**IL-17 receptor complex in TBK1/IKKε double-knockout mouse ST2 cells: stimulated versus post-lysis ligand control**

ST2 mouse stromal cells lacking both TBK1 and IKKε were stimulated for 15 minutes with tagged IL-17A, and the receptor complex was isolated by tandem FLAG and Strep affinity purification. In the control, the tagged ligand was added after lysis. TBK1 and IKKε are related kinases that the study places in a negative feedback loop that ends IL-17 signalling.

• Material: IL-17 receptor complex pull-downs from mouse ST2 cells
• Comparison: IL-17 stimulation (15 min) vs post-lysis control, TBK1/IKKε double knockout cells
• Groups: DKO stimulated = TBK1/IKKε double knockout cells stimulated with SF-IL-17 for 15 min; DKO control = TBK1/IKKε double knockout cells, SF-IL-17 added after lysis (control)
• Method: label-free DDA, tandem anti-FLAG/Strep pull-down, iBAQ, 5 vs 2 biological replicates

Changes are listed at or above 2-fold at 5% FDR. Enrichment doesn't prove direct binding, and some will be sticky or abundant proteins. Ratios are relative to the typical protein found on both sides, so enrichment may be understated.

Of 310 proteins compared, 11 were enriched.

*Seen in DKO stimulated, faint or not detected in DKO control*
Gene name,Replicates detected
Traf3ip2,5/5
Tnip1,5/5
Tnfaip3,5/5
Traf6,5/5
Cmtm4,4/5
Ikbkg,5/5
Tab1,5/5
Sharpin,5/5
Rnf31,5/5
Fbxw11,4/5
Map3k7,5/5

Without TBK1 and IKKε, the stimulated complex still gathers ACT1 (Traf3ip2), TRAF6, NEMO, and A20 with ABIN1. It also holds the linear-ubiquitin assembly components HOIP (Rnf31) and SHARPIN, and the kinase TAK1 (Map3k7) with its partner TAB1. The knockout is a gene-edited cell line.